## Mus musculus H2al1a (Histone H2A-like 1) [Q5M8Q2]

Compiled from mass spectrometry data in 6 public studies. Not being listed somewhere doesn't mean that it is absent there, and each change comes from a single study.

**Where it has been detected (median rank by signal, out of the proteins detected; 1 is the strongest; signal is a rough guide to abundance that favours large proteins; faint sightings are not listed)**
  testis: rank 1800 of 5200 (3 studies, 1500 to 2200)
  round spermatids: rank 2400 of 6100 (2 studies, 2200 to 2700)

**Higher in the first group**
  sorted male germ cells from mouse testis; round spermatids vs late diplotene spermatocytes: 51x (n=3)
  sorted male germ cells from mouse testis; early pachytene vs zygotene spermatocytes: 1.7x (n=3)

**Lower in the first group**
  sorted male germ cells from mouse testis; zygotene vs leptotene spermatocytes: 1.6x (n=3)
  sorted male germ cells from mouse testis; early diplotene vs late pachytene spermatocytes: quantified only in Late pachytene (n=3)
  testes of adult mice; Mov10l1 conditional knockout vs littermate control: quantified only in Control (n=5)
  testis of six-week-old male C57 mice; NHWD870 (4 mg/kg, 3 weeks) vs untreated: 2.1x (n=3)